Cis-retinol/androgen dehydrogenase type 3 (Rdh9), Mus musculus

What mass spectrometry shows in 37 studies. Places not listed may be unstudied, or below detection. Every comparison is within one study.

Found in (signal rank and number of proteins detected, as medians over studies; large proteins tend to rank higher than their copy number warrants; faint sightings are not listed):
- hepatocytes [no. 650 of 6600 (3 studies, 130 to 3600)]
- small intestine epithelium [no. 1300 of 4900 (1 study)]
- liver [no. 1700 of 5700 (29 studies, middle half 1200 to 2300)]
- glomeruli [no. 2300 of 9700 (1 study)]
- kidney [no. 3300 of 7000 (2 studies, 3200 to 3400)]
- intestinal epithelial cells [no. 3700 of 7300 (1 study)]
- kidney glomerulus [no. 4300 of 8800 (1 study)]
- ileum [no. 4100 of 6100 (1 study)]

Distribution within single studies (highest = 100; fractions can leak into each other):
- liver 100, kidney 45, brain 16
- liver 100, kidney 8, brain 6

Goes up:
- high-fat diet with ethanol in drinking water vs untreated [peptidisc membrane protein library from liver of mice]: 2.7-fold (n=3)
- postnatal day 5 vs day 2 [oocytes isolated from mouse ovaries]: 2.5-fold (n=6)
- treated vs untreated [proximal colon of mice]: 1.6-fold (n=8)

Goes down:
- hepatocyte Tsc1 knockout vs wild type [livers of adult female mice after 24 h fasting]: 1.4-fold (n=4)

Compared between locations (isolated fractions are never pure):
- lobule layer 8 vs lobule layer 1 [hepatocytes sorted by CD73 and E-cadherin from mouse liver]: quantified only in Layer 1 (n=5)
- liver vs brain [Mus musculus]: 6.3-fold higher (n=2)
- liver vs brain [Mus musculus]: 16-fold higher (n=2)